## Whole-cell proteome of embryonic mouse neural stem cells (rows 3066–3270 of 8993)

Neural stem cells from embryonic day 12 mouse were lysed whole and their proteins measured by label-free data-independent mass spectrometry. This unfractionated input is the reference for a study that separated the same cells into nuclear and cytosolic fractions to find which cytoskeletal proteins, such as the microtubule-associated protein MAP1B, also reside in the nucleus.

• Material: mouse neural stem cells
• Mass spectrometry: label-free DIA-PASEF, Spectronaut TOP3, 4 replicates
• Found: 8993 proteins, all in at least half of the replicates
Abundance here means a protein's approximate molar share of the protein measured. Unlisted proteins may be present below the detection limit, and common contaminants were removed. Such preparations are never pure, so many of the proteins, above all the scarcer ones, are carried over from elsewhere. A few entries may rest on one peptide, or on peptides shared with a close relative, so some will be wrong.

Krtcap2 (Dolichyl-diphosphooligosaccharide--protein glycosyltransferase subunit KCP2): 53 ppm, usual location: endoplasmic reticulum; Exoc2 (Exocyst complex component 2): 53 ppm, usual location: midbody and midbody ring; Srpra (Signal recognition particle receptor subunit alpha): 53 ppm, usual location: endoplasmic reticulum; Tln2 (Talin-2): 53 ppm, usual location: cytoplasm and cell junction; Noc3l (Nucleolar complex protein 3 homolog): 53 ppm, usual location: nucleus and nucleolus; Ciao2b (Cytosolic iron-sulfur assembly component 2B): 53 ppm, usual location: nucleus and cytoplasm; Wnk1 (Serine/threonine-protein kinase WNK1): 52 ppm, usual location: cytoplasm and nucleus; Rpf2 (Ribosome production factor 2 homolog): 52 ppm, usual location: nucleus and nucleolus; Pi4ka (Phosphatidylinositol 4-kinase alpha): 52 ppm, usual location: cytoplasm and cell membrane; Mrps30 (Large ribosomal subunit protein mL65): 52 ppm, usual location: mitochondrion; Tamm41 (Phosphatidate cytidylyltransferase, mitochondrial): 52 ppm, usual location: mitochondrion; Kdm4a (Lysine-specific demethylase 4A): 52 ppm, usual location: nucleus; Kpna6 (Importin subunit alpha-7): 52 ppm, usual location: cytoplasm; Scaf8 (SR-related and CTD-associated factor 8): 52 ppm, usual location: nucleus; Nedd4l (E3 ubiquitin-protein ligase NEDD4-like): 52 ppm, usual location: cytoplasm and Golgi; Prkaa1 (5'-AMP-activated protein kinase catalytic subunit alpha-1): 52 ppm, usual location: cytoplasm and nucleus.
Scaf4 (SR-related and CTD-associated factor 4): 52 ppm, usual location: nucleus; Dmap1 (DNA methyltransferase 1-associated protein 1): 52 ppm, usual location: nucleus and cytoplasm; Gbe1 (1,4-alpha-glucan-branching enzyme): 52 ppm; Pls3 (Plastin-3): 52 ppm, usual location: cytoplasm; Mrps18c (Small ribosomal subunit protein bS18m): 52 ppm, usual location: mitochondrion; Cbfb (Core-binding factor subunit beta): 52 ppm, usual location: nucleus; Tbpl1 (TATA box-binding protein-like 1): 52 ppm, usual location: cytoplasm and nucleus; Cog2 (Conserved oligomeric Golgi complex subunit 2): 52 ppm, usual location: Golgi; Dennd10 (DENN domain-containing protein 10): 52 ppm, usual location: late endosome; Sparc (SPARC): 52 ppm, usual location: secreted and extracellular space; Cadm4 (Cell adhesion molecule 4): 52 ppm, usual location: membrane; Hspbap1 (HSPB1-associated protein 1): 52 ppm, usual location: cytoplasm; Mark2 (Serine/threonine-protein kinase MARK2): 52 ppm, usual location: cell membrane and lateral cell membrane; Foxk2 (Forkhead box protein K2): 52 ppm, usual location: nucleus and cytoplasm; Eif1ad (Probable RNA-binding protein EIF1AD): 52 ppm, usual location: nucleus; Ubac2 (Ubiquitin-associated domain-containing protein 2): 52 ppm, usual location: endoplasmic reticulum.
Gtf2h2 (General transcription factor IIH subunit 2): 52 ppm, usual location: nucleus; Brsk2 (Serine/threonine-protein kinase BRSK2): 52 ppm, usual location: cytoplasm and cytoskeleton; Abitram (Protein Abitram): 52 ppm, usual location: nucleus and cell projection; Hic2 (Hypermethylated in cancer 2 protein): 52 ppm, usual location: nucleus; Tlk2 (Serine/threonine-protein kinase tousled-like 2): 52 ppm, usual location: nucleus and nucleoplasm; Golm1 (Golgi membrane protein 1): 52 ppm, usual location: Golgi; Phpt1 (14 kDa phosphohistidine phosphatase): 52 ppm, usual location: cytoplasm; Adpgk (ADP-dependent glucokinase): 52 ppm, usual location: secreted; Mrps15 (Small ribosomal subunit protein uS15m): 52 ppm, usual location: mitochondrion; Tbc1d15 (TBC1 domain family member 15): 52 ppm, usual location: cytoplasm; Coro7 (Coronin-7): 52 ppm, usual location: Golgi and cytoplasmic vesicle; Tubb4a (Tubulin beta-4A chain): 52 ppm, usual location: cytoplasm and cytoskeleton; Fam133b (Protein FAM133B): 52 ppm; Cfap36 (Cilia- and flagella-associated protein 36): 52 ppm, usual location: nucleus and cytoplasm; Higd1a (HIG1 domain family member 1A, mitochondrial): 52 ppm, usual location: mitochondrion; Sh2b1 (SH2B adapter protein 1): 52 ppm, usual location: cytoplasm and membrane.
Mrpl46 (Large ribosomal subunit protein mL46): 52 ppm, usual location: mitochondrion; Prmt3 (Protein arginine N-methyltransferase 3): 51 ppm, usual location: cytoplasm and cytosol; Crocc (Rootletin): 51 ppm, usual location: cytoplasm and cytoskeleton; Epb41l5 (Band 4.1-like protein 5): 51 ppm, usual location: cytoplasm and cell junction; Tax1bp1 (Tax1-binding protein 1 homolog): 51 ppm, usual location: cytoplasm and mitochondrion; Gmds (GDP-mannose 4,6 dehydratase): 51 ppm; Snx17 (Sorting nexin-17): 51 ppm, usual location: cytoplasm and early endosome; Gnl3l (Guanine nucleotide-binding protein-like 3-like protein): 51 ppm, usual location: nucleus and nucleolus; Med10 (Mediator of RNA polymerase II transcription subunit 10): 51 ppm, usual location: nucleus; Pnpt1 (Polyribonucleotide nucleotidyltransferase 1, mitochondrial): 51 ppm, usual location: cytoplasm and mitochondrion; Slc29a1 (Equilibrative nucleoside transporter 1): 51 ppm, usual location: basolateral cell membrane and apical cell membrane; Nipsnap2 (Protein NipSnap homolog 2): 51 ppm, usual location: mitochondrion and cytoplasm; Cnn2 (Calponin-2): 51 ppm; LRWD1 (Leucine-rich repeat and WD repeat-containing protein 1): 51 ppm, usual location: nucleus and chromosome; Alkbh8 (tRNA (carboxymethyluridine(34)-5-O)-methyltransferase ALKBH8): 51 ppm, usual location: cytoplasm and nucleus; Atp6v0a1 (V-type proton ATPase 116 kDa subunit a 1): 51 ppm, usual location: cytoplasmic vesicle and clathrin-coated vesicle membrane.
Rad51 (DNA repair protein RAD51 homolog 1): 51 ppm, usual location: nucleus and cytoplasm; Swap70 (Switch-associated protein 70): 51 ppm, usual location: cytoplasm and cell membrane; Rptor (Regulatory-associated protein of mTOR): 51 ppm, usual location: cytoplasm and lysosome; Psmg3 (Proteasome assembly chaperone 3): 51 ppm; Cnot8 (CCR4-NOT transcription complex subunit 8): 51 ppm, usual location: cytoplasm and nucleus; Ncoa1 (Nuclear receptor coactivator 1): 51 ppm, usual location: nucleus; Lman2l (VIP36-like protein): 51 ppm, usual location: endoplasmic reticulum and Golgi; Tomm20 (Mitochondrial import receptor subunit TOM20 homolog): 51 ppm, usual location: mitochondrion; Arx (Homeobox protein ARX): 51 ppm, usual location: nucleus; Nsmce3 (Non-structural maintenance of chromosomes element 3 homolog): 51 ppm, usual location: cytoplasm and nucleus; Hint2 (Adenosine 5'-monophosphoramidase HINT2): 51 ppm, usual location: mitochondrion; Ank2 (Ankyrin-2): 51 ppm, usual location: cytoplasm and cytoskeleton; Pgm3 (Phosphoacetylglucosamine mutase): 51 ppm; Mapt (Microtubule-associated protein tau): 51 ppm, usual location: cytoplasm and cytosol; Cebpz (CCAAT/enhancer-binding protein zeta): 51 ppm, usual location: nucleus; Exoc1 (Exocyst complex component 1): 51 ppm, usual location: midbody and midbody ring.
Mrpl2 (Large ribosomal subunit protein uL2m): 51 ppm, usual location: mitochondrion; Cryzl1 (Quinone oxidoreductase-like protein 1): 51 ppm, usual location: early endosome; Trappc2l (Trafficking protein particle complex subunit 2-like protein): 51 ppm, usual location: cytoplasm and perinuclear region; Prorsd1 (Prolyl-tRNA synthetase associated domain-containing protein 1): 51 ppm; Bag1 (BAG family molecular chaperone regulator 1): 51 ppm, usual location: nucleus and cytoplasm; Lamtor2 (Ragulator complex protein LAMTOR2): 51 ppm, usual location: late endosome membrane and lysosome; Irf2bp2 (Interferon regulatory factor 2-binding protein 2): 51 ppm, usual location: cytoplasm and nucleus; Svip (Small VCP/p97-interacting protein): 50 ppm, usual location: membrane and smooth endoplasmic reticulum membrane; Cript (Cysteine-rich PDZ-binding protein): 50 ppm, usual location: cytoplasm and synapse; Dym (Dymeclin): 50 ppm, usual location: cytoplasm and Golgi; Sarm1 (NAD(+) hydrolase SARM1): 50 ppm, usual location: cytoplasm and cell projection; Hdac8 (Histone deacetylase 8): 50 ppm, usual location: nucleus and chromosome; Vps51 (Vacuolar protein sorting-associated protein 51 homolog): 50 ppm, usual location: Golgi and recycling endosome; Isy1 (Pre-mRNA-splicing factor ISY1 homolog): 50 ppm, usual location: nucleus; Gng3 (Guanine nucleotide-binding protein G(I)/G(S)/G(O) subunit gamma-3): 50 ppm, usual location: cell membrane; Tp53rkb (EKC/KEOPS complex subunit Tp53rkb): 50 ppm, usual location: nucleus.
Pttg1ip (Pituitary tumor-transforming gene 1 protein-interacting protein): 50 ppm, usual location: cell membrane and cytoplasm; Rela (Transcription factor p65): 50 ppm, usual location: nucleus and cytoplasm; Brf1 (Transcription factor IIIB 90 kDa subunit): 50 ppm, usual location: nucleus; Golga4 (Golgin subfamily A member 4): 50 ppm, usual location: cytoplasm and Golgi; Flrt3 (Leucine-rich repeat transmembrane protein FLRT3): 50 ppm, usual location: cell membrane and presynaptic cell membrane; Xpo6 (Exportin-6): 50 ppm, usual location: nucleus and cytoplasm; Plekha7 (Pleckstrin homology domain-containing family A member 7): 50 ppm, usual location: cell junction and adherens junction; Prkrip1 (PRKR-interacting protein 1): 50 ppm, usual location: nucleus and nucleolus; Sirpa (Tyrosine-protein phosphatase non-receptor type substrate 1): 50 ppm, usual location: membrane; Trmt5 (tRNA (guanine(37)-N(1))-methyltransferase): 50 ppm, usual location: mitochondrion and nucleus; Cyth2 (Cytohesin-2): 50 ppm, usual location: cell membrane and cytoplasm; Eipr1 (EARP and GARP complex-interacting protein 1): 50 ppm, usual location: Golgi; Chd2 (Chromodomain-helicase-DNA-binding protein 2): 50 ppm, usual location: nucleus; Ube3c (Ubiquitin-protein ligase E3C): 50 ppm; Surf6 (Surfeit locus protein 6): 50 ppm, usual location: nucleus and nucleoplasm; Tbc1d10b (TBC1 domain family member 10B): 50 ppm, usual location: cytoplasm.
Rbl1 (Retinoblastoma-like protein 1): 50 ppm, usual location: nucleus; Map3k4 (Mitogen-activated protein kinase kinase kinase 4): 50 ppm, usual location: cytoplasm and perinuclear region; Hmbox1 (Homeobox-containing protein 1): 50 ppm, usual location: nucleus and cytoplasm; Srbd1 (S1 RNA-binding domain-containing protein 1): 50 ppm; Dip2b (Disco-interacting protein 2 homolog B): 50 ppm, usual location: cell projection and dendrite; Commd7 (COMM domain-containing protein 7): 50 ppm, usual location: cytoplasmic vesicle; Zbtb18 (Zinc finger and BTB domain-containing protein 18): 50 ppm, usual location: nucleus; Ncoa2 (Nuclear receptor coactivator 2): 50 ppm, usual location: nucleus; Camk2g (Calcium/calmodulin-dependent protein kinase type II subunit gamma): 50 ppm, usual location: sarcoplasmic reticulum membrane; Dnajc17 (DnaJ homolog subfamily C member 17): 50 ppm, usual location: cytoplasm and nucleus; Usp11 (Ubiquitin carboxyl-terminal hydrolase 11): 50 ppm, usual location: nucleus and cytoplasm; Cdk5rap3 (CDK5 regulatory subunit-associated protein 3): 50 ppm, usual location: endoplasmic reticulum and cytoplasm; Isoc2a (Isochorismatase domain-containing protein 2A): 50 ppm, usual location: cytoplasm and nucleus; Ctsz (Cathepsin Z): 50 ppm, usual location: lysosome; Naa40 (N-alpha-acetyltransferase 40): 50 ppm, usual location: cytoplasm and nucleus; Mapk8ip3 (C-Jun-amino-terminal kinase-interacting protein 3): 50 ppm, usual location: cytoplasm and Golgi.
Chmp2a (Charged multivesicular body protein 2a): 50 ppm, usual location: late endosome membrane and cytoplasm; Togaram1 (TOG array regulator of axonemal microtubules protein 1): 50 ppm, usual location: cell projection and cilium; Anxa7 (Annexin A7): 50 ppm; Gsk3a (Glycogen synthase kinase-3 alpha): 50 ppm; Ccbe1 (Collagen and calcium-binding EGF domain-containing protein 1): 50 ppm, usual location: secreted; Smarcd3 (SWI/SNF-related matrix-associated actin-dependent regulator of chromatin subfamily D member 3): 50 ppm, usual location: nucleus; Lzts3 (Leucine zipper putative tumor suppressor 3): 50 ppm, seen in 3 of 4, usual location: synapse and postsynaptic density; Asl (Argininosuccinate lyase): 50 ppm; Nsd2 (Histone-lysine N-methyltransferase NSD2): 50 ppm, usual location: nucleus and chromosome; Mon2 (Protein MON2 homolog): 50 ppm, usual location: early endosome membrane; Nfu1 (NFU1 iron-sulfur cluster scaffold homolog, mitochondrial): 50 ppm, usual location: mitochondrion and cytoplasm; Nf1 (Neurofibromin): 50 ppm, usual location: nucleus and nucleolus; Elac2 (Zinc phosphodiesterase ELAC protein 2): 50 ppm, usual location: mitochondrion and nucleus; Ppp4r3b (Serine/threonine-protein phosphatase 4 regulatory subunit 3B): 50 ppm, usual location: cytoplasm and cytoskeleton; Uevld (Ubiquitin-conjugating enzyme E2 variant 3): 50 ppm; Gatd3 (Glutamine amidotransferase-like class 1 domain-containing protein 3, mitochondrial): 50 ppm, usual location: mitochondrion.
Exoc5 (Exocyst complex component 5): 49 ppm, usual location: cytoplasm and midbody; Ppp3r1 (Calcineurin subunit B type 1): 49 ppm, usual location: cytoplasm and cytosol; Lonp2 (Lon protease homolog 2, peroxisomal): 49 ppm, usual location: peroxisome; Cit (Citron Rho-interacting kinase): 49 ppm, usual location: cytoplasm; Dhx40 (Probable ATP-dependent RNA helicase DHX40): 49 ppm; Dsn1 (Kinetochore-associated protein DSN1 homolog): 49 ppm, usual location: nucleus and chromosome; Rab23 (Ras-related protein Rab-23): 49 ppm, usual location: cell membrane and cytoplasm; Nudcd2 (NudC domain-containing protein 2): 49 ppm, usual location: chromosome and centromere; Dync2h1 (Cytoplasmic dynein 2 heavy chain 1): 49 ppm, usual location: cytoplasm and cytoskeleton; Sccpdh (Saccharopine dehydrogenase-like oxidoreductase): 49 ppm; Trappc4 (Trafficking protein particle complex subunit 4): 49 ppm, usual location: postsynaptic cell membrane and Golgi; Pdcl (Phosducin-like protein): 49 ppm, usual location: cell projection and cilium; Nfrkb (Nuclear factor related to kappa-B-binding protein): 49 ppm, usual location: nucleus; Setd2 (Histone-lysine N-methyltransferase SETD2): 49 ppm, usual location: nucleus and chromosome; Nucb2 (Nucleobindin-2): 49 ppm, usual location: cytoplasm and perikaryon; Dctn5 (Dynactin subunit 5): 49 ppm, usual location: cytoplasm and cytoskeleton.
Mcts1 (Malignant T-cell-amplified sequence 1): 49 ppm, usual location: cytoplasm; Nle1 (Notchless protein homolog 1): 49 ppm, usual location: nucleus and nucleolus; Polr1a (DNA-directed RNA polymerase I subunit RPA1): 49 ppm, usual location: nucleus and nucleolus; Dynlt2b (Dynein light chain Tctex-type protein 2B): 49 ppm, usual location: dynein axonemal particle; Snf8 (Vacuolar-sorting protein SNF8): 49 ppm, usual location: cytoplasm and endosome membrane; Rnf220 (E3 ubiquitin-protein ligase Rnf220): 49 ppm, usual location: cytoplasm and nucleus; Sh3glb1 (Endophilin-B1): 49 ppm, usual location: cytoplasm and Golgi; Mef2a (Myocyte-specific enhancer factor 2A): 49 ppm, usual location: nucleus; Crabp1 (Cellular retinoic acid-binding protein 1): 49 ppm, usual location: cytoplasm; Setd1a (Histone-lysine N-methyltransferase SETD1A): 49 ppm, usual location: nucleus and chromosome; Pdcd11 (Protein RRP5 homolog): 49 ppm, usual location: nucleus and nucleolus; Unc45a (Protein unc-45 homolog A): 49 ppm, usual location: cytoplasm and perinuclear region; Hars2 (Histidine--tRNA ligase, mitochondrial): 49 ppm, usual location: mitochondrion; Med14 (Mediator of RNA polymerase II transcription subunit 14): 49 ppm, usual location: nucleus; Ero1a (ERO1-like protein alpha): 49 ppm, usual location: endoplasmic reticulum and Golgi; Ptpn9 (Tyrosine-protein phosphatase non-receptor type 9): 49 ppm, usual location: cytoplasm.
Rbmx (RNA-binding motif protein, X chromosome): 49 ppm, usual location: nucleus; Exog (Nuclease EXOG, mitochondrial): 49 ppm, usual location: mitochondrion; Mfn1 (Mitofusin-1): 49 ppm, usual location: mitochondrion; Golph3l (Golgi phosphoprotein 3-like): 49 ppm, usual location: Golgi; Tars2 (Threonine--tRNA ligase, mitochondrial): 49 ppm, usual location: mitochondrion; Ccdc97 (Coiled-coil domain-containing protein 97): 49 ppm, usual location: nucleus; Tbl2 (Transducin beta-like protein 2): 49 ppm; Ube4a (Ubiquitin conjugation factor E4 A): 48 ppm, usual location: cytoplasm; Slc1a4 (Neutral amino acid transporter A): 48 ppm, usual location: membrane and melanosome; Rpusd2 (Pseudouridylate synthase RPUSD2): 48 ppm; Commd3 (COMM domain-containing protein 3): 48 ppm, usual location: cytoplasm and nucleus; Cenpq (Centromere protein Q): 48 ppm, usual location: nucleus and chromosome; Tes (Testin): 48 ppm, usual location: cytoplasm and cell junction; Dsp (Desmoplakin): 48 ppm, usual location: cell junction and desmosome; Arhgef40 (Rho guanine nucleotide exchange factor 40): 48 ppm, usual location: cytoplasm; Smpd2 (Sphingomyelin phosphodiesterase 2): 48 ppm, usual location: cell membrane.
Derl1 (Derlin-1): 48 ppm, usual location: endoplasmic reticulum; Kif3a (Kinesin-like protein KIF3A): 48 ppm, usual location: cytoplasm and cytoskeleton; Eml2 (Echinoderm microtubule-associated protein-like 2): 48 ppm, usual location: cytoplasm and cytoskeleton; Mrps33 (Small ribosomal subunit protein mS33): 48 ppm, usual location: mitochondrion; Pcmtd2 (Protein-L-isoaspartate O-methyltransferase domain-containing protein 2): 48 ppm, usual location: cytoplasm; Arl14ep (ARL14 effector protein): 48 ppm, usual location: cytoplasm; Arpin (Arpin): 48 ppm, usual location: cell projection and lamellipodium; Faim (Fas apoptotic inhibitory molecule 1): 48 ppm, usual location: cytoplasm; Zmym3 (Zinc finger MYM-type protein 3): 48 ppm, usual location: nucleus; Pnkp (Bifunctional polynucleotide phosphatase/kinase): 48 ppm, usual location: nucleus; Thyn1 (Thymocyte nuclear protein 1): 48 ppm, usual location: nucleus; Bag3 (BAG family molecular chaperone regulator 3): 48 ppm, usual location: nucleus and cytoplasm; Ptpn12 (Tyrosine-protein phosphatase non-receptor type 12): 48 ppm, usual location: cytoplasm and cell junction.